## Danio rerio ugt2b6 (UDP-glucuronosyltransferase)

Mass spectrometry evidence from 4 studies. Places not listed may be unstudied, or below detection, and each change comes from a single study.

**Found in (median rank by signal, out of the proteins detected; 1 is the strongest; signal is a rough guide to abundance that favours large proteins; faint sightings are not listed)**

* gastrointestinal tract — no. 720 of 1700 (1 study)
* PAC2 cells — no. 3000 of 6400 (1 study)
* larval trunk — no. 3400 of 5700 (1 study)
* atrium — no. 3400 of 5300 (1 study)

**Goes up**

* day 28 (late stationary phase) vs day 4 (early exponential phase), in zebrafish PAC2 embryonic cell line cultured cells: 2.2-fold (n=3)
* day 18 (early stationary phase) vs day 7 (mid-exponential phase), in zebrafish PAC2 embryonic cell line cultured cells: 2.2-fold (n=3)